== Mus musculus Slc39a13 – Zinc transporter ZIP13 ==

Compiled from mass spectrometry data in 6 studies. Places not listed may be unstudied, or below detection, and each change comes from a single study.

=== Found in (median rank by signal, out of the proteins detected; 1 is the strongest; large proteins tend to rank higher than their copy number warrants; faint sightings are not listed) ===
- embryonic fibroblasts	rank 5400 of 8800 (3 studies, 3600 to 5700)
- ML-1 cells	rank 4900 of 7100 (1 study)
- hepatoma cells	rank 5700 of 8600 (1 study)

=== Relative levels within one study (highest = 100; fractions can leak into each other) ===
- fractions of 4T1 cells: blebbisomes 100, motile vesicles 52, 2800 g pellet 35, large extracellular vesicles 20

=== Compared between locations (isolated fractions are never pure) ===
- MoVes vs small EVs — extracellular vesicles from mouse 4T1 breast cancer cells — quantified only in MoVes (n=3)
- MoVes vs large EVs — extracellular vesicles from mouse 4T1 breast cancer cells — 2.3x higher (n=3)